## Protein content of isolated glomeruli from normal-diet mice (1 to 256 of 9745)

Glomeruli were isolated from the kidneys of male C57BL/6 mice fed a standard chow diet by perfusing magnetic beads through the heart, digesting the kidney with collagenase and collecting the bead-loaded glomeruli with a magnet. The animals were wild-type controls and mice lacking PDZD8 only in podocytes, pooled here. PDZD8 is an endoplasmic reticulum protein that tethers the ER to mitochondria and endosomes. Podocytes make up only part of each glomerulus, alongside endothelial and mesangial cells.

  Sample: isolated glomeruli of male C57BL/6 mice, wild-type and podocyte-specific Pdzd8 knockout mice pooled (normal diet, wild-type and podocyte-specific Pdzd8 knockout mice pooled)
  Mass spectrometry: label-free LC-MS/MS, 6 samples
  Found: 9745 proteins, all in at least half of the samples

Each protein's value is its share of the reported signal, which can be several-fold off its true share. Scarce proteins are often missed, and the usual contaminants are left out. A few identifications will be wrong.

| gene | name | amount (%) |
| --- | --- | --- |
| H4c1 | Histone H4 | 5.5 |
| Actb | Actin, cytoplasmic 1 | 2.5 |
| Vim | Vimentin | 2.2 |
| Vcl | Vinculin | 1.1 |
| Actn4 | Alpha-actinin-4 | 1.1 |
| Myh9 | Myosin-9 | 1.1 |
| H2bc7 | Histone H2B type 1-F/J/L | 0.94 |
| Flna | Filamin-A | 0.91 |
| Sptan1 | Spectrin alpha chain, non-erythrocytic 1 | 0.78 |
| Anxa2 | Annexin A2 | 0.76 |
| H1-3 | Histone H1.3 | 0.71 |
| Tln1 | Talin-1 | 0.7 |
| Lama5 | Laminin subunit alpha-5 | 0.65 |
| Ppia | Peptidyl-prolyl cis-trans isomerase A | 0.64 |
| Hbb-bs | Beta-globin | 0.63 |
| Hba | Hemoglobin subunit alpha | 0.55 |
| Dpp4 | Dipeptidyl peptidase 4 | 0.54 |
| Cltc | Clathrin heavy chain 1 | 0.54 |
| Ehd3 | EH domain-containing protein 3 | 0.54 |
| Atp5f1b | ATP synthase F(1) complex catalytic subunit beta, mitochondrial | 0.53 |
| Sptbn1 | Spectrin beta chain, non-erythrocytic 1 | 0.49 |
| Lamb2 | Laminin subunit beta-2 | 0.46 |
| H3-5 | Histone H3.3C | 0.46 |
| Hsp90ab1 | Heat shock protein HSP 90-beta | 0.45 |
| Iqgap2 | Ras GTPase-activating-like protein IQGAP2 | 0.44 |
| Tjp1 | Tight junction protein 1 | 0.43 |
| Enpep | Glutamyl aminopeptidase | 0.42 |
| Nherf2 | Na(+)/H(+) exchange regulatory cofactor NHE-RF2 | 0.41 |
| Nid1 | Nidogen-1 | 0.4 |
| Dpysl2 | Dihydropyrimidinase-related protein 2 | 0.4 |
| Lmna | Prelamin-A/C | 0.4 |
| Gapdh | Glyceraldehyde-3-phosphate dehydrogenase | 0.39 |
| Myo1c | Unconventional myosin-Ic | 0.37 |
| Ywhae | 14-3-3 protein epsilon | 0.37 |
| Nes | Nestin | 0.34 |
| Ahnak | AHNAK nucleoprotein (desmoyokin) | 0.34 |
| Actn1 | Alpha-actinin-1 | 0.34 |
| Myl6 | Myosin light polypeptide 6 | 0.33 |
| Lamc1 | Laminin subunit gamma-1 | 0.32 |
| Cald1 | Caldesmon 1 | 0.3 |
| Eef2 | Elongation factor 2 | 0.3 |
| Synpo | Synaptopodin | 0.29 |
| Fermt2 | Fermitin family homolog 2 | 0.28 |
| Atp1a1 | Sodium/potassium-transporting ATPase subunit alpha-1 | 0.28 |
| Gsn | Gelsolin | 0.27 |
| Pdia3 | Protein disulfide-isomerase A3 | 0.27 |
| Msn | Moesin | 0.27 |
| Myo1d | Unconventional myosin-Id | 0.27 |
| Hspa5 | Endoplasmic reticulum chaperone BiP | 0.27 |
| Dync1h1 | Cytoplasmic dynein 1 heavy chain 1 | 0.27 |
| Tagln2 | Transgelin-2 | 0.26 |
| Mdh2 | Malate dehydrogenase, mitochondrial | 0.25 |
| Actr3 | Actin-related protein 3 | 0.25 |
| Ehd4 | EH domain-containing protein 4 | 0.25 |
| Hspa8 | Heat shock cognate 71 kDa protein | 0.25 |
| Myof | Myoferlin | 0.24 |
| Sorbs2 | Sorbin and SH3 domain-containing protein 2 | 0.24 |
| Nsf | Vesicle-fusing ATPase | 0.24 |
| Pls3 | Plastin-3 | 0.24 |
| Plec | Plectin | 0.24 |
| Prdx1 | Peroxiredoxin-1 | 0.23 |
| Hnrnpk | Heterogeneous nuclear ribonucleoprotein K | 0.23 |
| Tns2 | Tensin-2 | 0.23 |
| Myh10 | Myosin-10 | 0.23 |
| Hnrnpa2b1 | Heterogeneous nuclear ribonucleoproteins A2/B1 | 0.22 |
| Tpm4 | Tropomyosin alpha-4 chain | 0.22 |
| Ywhaz | 14-3-3 protein zeta/delta | 0.22 |
| H1-0 | Histone H1.0 | 0.21 |
| H1-4 | Histone H1.4 | 0.21 |
| Rps27a | Ubiquitin-ribosomal protein eS31 fusion protein | 0.21 |
| Ilk | Scaffold protein ILK | 0.21 |
| Gimap4 | GTPase IMAP family member 4 | 0.21 |
| Anxa5 | Annexin A5 | 0.21 |
| Aldoa | Fructose-bisphosphate aldolase A | 0.21 |
| Calm1 | Calmodulin-1 | 0.2 |
| Rsu1 | Ras suppressor protein 1 | 0.2 |
| Anxa6 | Annexin A6 | 0.2 |
| Hspg2 | Basement membrane-specific heparan sulfate proteoglycan core protein | 0.19 |
| Actr2 | Actin-related protein 2 | 0.19 |
| Itgb1 | Integrin beta-1 | 0.18 |
| Macroh2a1 | Core histone macro-H2A.1 | 0.18 |
| Slc25a4 | ADP/ATP translocase 1 | 0.18 |
| Hspa12a | Heat shock 70 kDa protein 12A | 0.18 |
| Aco2 | Aconitate hydratase, mitochondrial | 0.18 |
| Myh11 | Myosin-11 | 0.18 |
| Atp5f1a | ATP synthase F(1) complex subunit alpha, mitochondrial | 0.18 |
| Sh3d21 | SH3 domain-containing protein 21 | 0.17 |
| Sult1d1 | Sulfotransferase 1 family member D1 | 0.17 |
| Acta2 | Actin, aortic smooth muscle | 0.17 |
| Cfl1 | Cofilin-1 | 0.17 |
| Nphs2 | Podocin | 0.17 |
| Tns1 | Tensin-1 | 0.17 |
| Bcam | Basal cell adhesion molecule | 0.17 |
| Arpc2 | Actin-related protein 2/3 complex subunit 2 | 0.17 |
| Lasp1 | LIM and SH3 domain protein 1 | 0.17 |
| Hsp90b1 | Endoplasmin | 0.17 |
| Mylk | Myosin light chain kinase, smooth muscle | 0.16 |
| Slc25a3 | Solute carrier family 25 member 3 | 0.16 |
| Iqgap1 | Ras GTPase-activating-like protein IQGAP1 | 0.16 |
| Glud1 | Glutamate dehydrogenase 1, mitochondrial | 0.16 |
| Eef1a1 | Elongation factor 1-alpha 1 | 0.16 |
| Eno1 | Alpha-enolase | 0.16 |
| Anxa3 | Annexin A3 | 0.16 |
| Fhl2 | Four and a half LIM domains protein 2 | 0.16 |
| Vdac1 | Non-selective voltage-gated ion channel VDAC1 | 0.16 |
| Wdr1 | WD repeat-containing protein 1 | 0.16 |
| Vcp | Transitional endoplasmic reticulum ATPase | 0.16 |
| Hnrnpa3 | Heterogeneous nuclear ribonucleoprotein A3 | 0.16 |
| Mdh1 | Malate dehydrogenase, cytoplasmic | 0.15 |
| Nphs1 | Nephrin | 0.15 |
| Mapt | Microtubule-associated protein tau | 0.15 |
| H1-5 | Histone H1.5 | 0.15 |
| Gdi2 | Rab GDP dissociation inhibitor beta | 0.15 |
| P4hb | Protein disulfide-isomerase | 0.15 |
| Nt5e | 5'-nucleotidase | 0.15 |
| Ldha | L-lactate dehydrogenase A chain | 0.15 |
| Des | Desmin | 0.15 |
| Itga3 | Integrin alpha-3 | 0.15 |
| Aldh2 | Aldehyde dehydrogenase, mitochondrial | 0.15 |
| Calr | Calreticulin | 0.14 |
| Flnb | Filamin-B | 0.14 |
| Ywhab | 14-3-3 protein beta/alpha | 0.14 |
| Hmgb1 | High mobility group protein B1 | 0.14 |
| Col6a3 | Collagen, type VI, alpha 3 | 0.14 |
| Col6a1 | Collagen alpha-1(VI) chain | 0.14 |
| Arpc4 | Actin-related protein 2/3 complex subunit 4 | 0.13 |
| Pgk1 | Phosphoglycerate kinase 1 | 0.13 |
| Tns3 | Tensin-3 | 0.13 |
| Vdac2 | Non-selective voltage-gated ion channel VDAC2 | 0.13 |
| Csrp1 | Cysteine and glycine-rich protein 1 | 0.13 |
| Capn2 | Calpain-2 catalytic subunit | 0.13 |
| Hnrnpm | Heterogeneous nuclear ribonucleoprotein M | 0.13 |
| Uba1 | Ubiquitin-like modifier-activating enzyme 1 | 0.13 |
| Clic5 | Chloride intracellular channel protein 5 | 0.13 |
| Pkm | Pyruvate kinase PKM | 0.13 |
| Arhgdia | Rho GDP-dissociation inhibitor 1 | 0.13 |
| Myo1e | Unconventional myosin-Ie | 0.13 |
| Macf1 | Microtubule-actin cross-linking factor 1, isoforms 1/2/3/4 | 0.13 |
| Idh2 | Isocitrate dehydrogenase [NADP], mitochondrial | 0.12 |
| Cyp4b1 | Cytochrome P450 4B1 | 0.11 |
| Akr1b1 | Aldo-keto reductase family 1 member B1 | 0.11 |
| Dysf | Dysferlin | 0.11 |
| Pard3b | Partitioning defective 3 homolog B | 0.11 |
| Rdx | Radixin | 0.11 |
| Atp5po | ATP synthase peripheral stalk subunit OSCP, mitochondrial | 0.11 |
| Arf6 | ADP-ribosylation factor 6 | 0.11 |
| Magi2 | Membrane-associated guanylate kinase, WW and PDZ domain-containing protein 2 | 0.11 |
| Ephx1 | Epoxide hydrolase 1 | 0.11 |
| Utrn | Utrophin | 0.11 |
| Anxa1 | Annexin A1 | 0.11 |
| Podxl | Podocalyxin | 0.11 |
| Pfn1 | Profilin-1 | 0.11 |
| Dstn | Destrin | 0.11 |
| Capzb | F-actin-capping protein subunit beta | 0.1 |
| Ezr | Ezrin | 0.1 |
| Kirrel1 | Kin of IRRE-like protein 1 | 0.1 |
| Prdx5 | Peroxiredoxin-5, mitochondrial | 0.1 |
| Col6a2 | Collagen alpha-2(VI) chain | 0.1 |
| Col4a4 | Collagen alpha-4(IV) chain | 0.1 |
| Lta4h | Leukotriene A-4 hydrolase | 0.1 |
| Eml2 | Echinoderm microtubule-associated protein-like 2 | 0.1 |
| Tpm1 | Tropomyosin alpha-1 chain | 0.1 |
| Aldh6a1 | Methylmalonate-semialdehyde/malonate-semialdehyde dehydrogenase [acylating], mitochondrial | 0.1 |
| Palld | Palladin | 0.1 |
| Ahcy | Adenosylhomocysteinase | 0.1 |
| Exoc3l2 | Exocyst complex component 3-like 2 | 0.099 |
| Gpi | Glucose-6-phosphate isomerase | 0.098 |
| S100a10 | Protein S100-A10 | 0.098 |
| Prdx6 | Peroxiredoxin-6 | 0.097 |
| Myo6 | Unconventional myosin-VI | 0.095 |
| Ncl | Nucleolin | 0.093 |
| Hsp90aa1 | Heat shock protein HSP 90-alpha | 0.093 |
| Nherf1 | Na(+)/H(+) exchange regulatory cofactor NHE-RF1 | 0.093 |
| Clic4 | Chloride intracellular channel protein 4 | 0.093 |
| Rpn1 | Dolichyl-diphosphooligosaccharide--protein glycosyltransferase subunit 1 | 0.093 |
| Anxa4 | Annexin A4 | 0.092 |
| Lmnb2 | Lamin-B2 | 0.092 |
| Rab7a | Ras-related protein Rab-7a | 0.091 |
| Tmod3 | Tropomodulin-3 | 0.091 |
| Sod1 | Superoxide dismutase [Cu-Zn] | 0.09 |
| Pdlim2 | PDZ and LIM domain protein 2 | 0.09 |
| Mecp2 | Methyl-CpG-binding protein 2 | 0.089 |
| Hnrnpu | Heterogeneous nuclear ribonucleoprotein U | 0.087 |
| Map4 | Microtubule-associated protein 4 | 0.087 |
| Atp5f1c | ATP synthase F(1) complex subunit gamma, mitochondrial | 0.086 |
| Taldo1 | Transaldolase | 0.086 |
| Cdc42 | Cell division control protein 42 homolog | 0.085 |
| Hadha | Trifunctional enzyme subunit alpha, mitochondrial | 0.085 |
| Lmnb1 | Lamin-B1 | 0.085 |
| Ctnnd1 | Catenin delta-1 | 0.083 |
| Cap1 | Adenylyl cyclase-associated protein 1 | 0.082 |
| Thsd7a | Thrombospondin type-1 domain-containing protein 7A | 0.082 |
| Lmo7 | LIM domain only 7 | 0.082 |
| Septin7 | Septin-7 | 0.081 |
| Cct8 | T-complex protein 1 subunit theta | 0.08 |
| Cs | Citrate synthase, mitochondrial | 0.08 |
| Rps3 | Small ribosomal subunit protein uS3 | 0.079 |
| Atp5pb | ATP synthase peripheral stalk subunit b, mitochondrial | 0.079 |
| Gdi1 | Rab GDP dissociation inhibitor alpha | 0.078 |
| Ganab | Neutral alpha-glucosidase AB | 0.077 |
| Pdha1 | Pyruvate dehydrogenase E1 component subunit alpha, somatic form, mitochondrial | 0.077 |
| Rack1 | Small ribosomal subunit protein RACK1 | 0.075 |
| Ppib | Peptidyl-prolyl cis-trans isomerase B | 0.074 |
| Sdha | Succinate dehydrogenase [ubiquinone] flavoprotein subunit, mitochondrial | 0.074 |
| Ak1 | Adenylate kinase isoenzyme 1 | 0.073 |
| Lamb1 | Laminin subunit beta-1 | 0.072 |
| Tinagl1 | Tubulointerstitial nephritis antigen-like | 0.072 |
| Ppp2r1a | Serine/threonine-protein phosphatase 2A 65 kDa regulatory subunit A alpha isoform | 0.072 |
| Col4a2 | Collagen alpha-2(IV) chain | 0.072 |
| Pdia4 | Protein disulfide-isomerase A4 | 0.071 |
| Arhgap1 | Rho GTPase-activating protein 1 | 0.071 |
| Etfb | Electron transfer flavoprotein subunit beta | 0.071 |
| Ndufa4 | Cytochrome c oxidase subunit NDUFA4 | 0.07 |
| Lpp | Lipoma-preferred partner homolog | 0.07 |
| Rps10 | Small ribosomal subunit protein eS10 | 0.07 |
| Dhx9 | ATP-dependent RNA helicase A | 0.07 |
| Hp1bp3 | Heterochromatin protein 1-binding protein 3 | 0.07 |
| Myh14 | Myosin-14 | 0.069 |
| Ddn | Dendrin | 0.069 |
| Tpi1 | Triosephosphate isomerase | 0.069 |
| Epb41l2 | Band 4.1-like protein 2 | 0.069 |
| Cyb5r3 | NADH-cytochrome b5 reductase 3 | 0.069 |
| Slc25a5 | ADP/ATP translocase 2 | 0.068 |
| Ftl1 | Ferritin light chain 1 | 0.067 |
| Arpc5 | Actin-related protein 2/3 complex subunit 5 | 0.067 |
| Uqcrc2 | Cytochrome b-c1 complex subunit 2, mitochondrial | 0.067 |
| Ywhaq | 14-3-3 protein theta | 0.067 |
| Tagln | Transgelin | 0.067 |
| Niban2 | Protein Niban 2 | 0.067 |
| Pdlim5 | PDZ and LIM domain protein 5 | 0.066 |
| Hadhb | Trifunctional enzyme subunit beta, mitochondrial | 0.066 |
| Cttn | Src substrate cortactin | 0.066 |
| Mvp | Major vault protein | 0.065 |
| Hspa12b | Heat shock 70 kDa protein 12B | 0.064 |
| Ap2a1 | AP-2 complex subunit alpha-1 | 0.064 |
| Rps18 | Small ribosomal subunit protein uS13 | 0.064 |
| Rpl6 | Large ribosomal subunit protein eL6 | 0.064 |
| Got2 | Aspartate aminotransferase, mitochondrial | 0.063 |
| Hspd1 | 60 kDa heat shock protein, mitochondrial | 0.063 |
| H2ac4 | Histone H2A type 1-B | 0.063 |
| Hnrnpul2 | Heterogeneous nuclear ribonucleoprotein U-like protein 2 | 0.062 |
| Cd2ap | CD2-associated protein | 0.062 |
| Picalm | Phosphatidylinositol-binding clathrin assembly protein | 0.062 |
| Col4a1 | Collagen alpha-1(IV) chain | 0.062 |
| Sfpq | Splicing factor, proline- and glutamine-rich | 0.062 |
| Cct3 | T-complex protein 1 subunit gamma | 0.061 |
| Myo18a | Unconventional myosin-XVIIIa | 0.061 |
| Snd1 | Staphylococcal nuclease domain-containing protein 1 | 0.061 |
| Ogdh | 2-oxoglutarate dehydrogenase complex component E1 | 0.061 |
| Rhpn1 | Rhophilin-1 | 0.06 |
| Ap2a2 | AP-2 complex subunit alpha-2 | 0.06 |
| Samhd1 | Deoxynucleoside triphosphate triphosphohydrolase SAMHD1 | 0.06 |
| Canx | Calnexin | 0.06 |
| Hspa9 | Stress-70 protein, mitochondrial | 0.06 |
| Numa1 | Nuclear mitotic apparatus protein 1 | 0.06 |
| C4b | Complement C4-B | 0.059 |

The podocyte cytoskeletal and slit-diaphragm-associated proteins alpha-actinin-4, synaptopodin, nestin, NHERF2 and ZO-1 rank high, as do the glomerular basement membrane components laminin alpha-5, beta-2 and gamma-1 and nidogen-1. Hemoglobin chains come from blood left in the glomerular capillaries.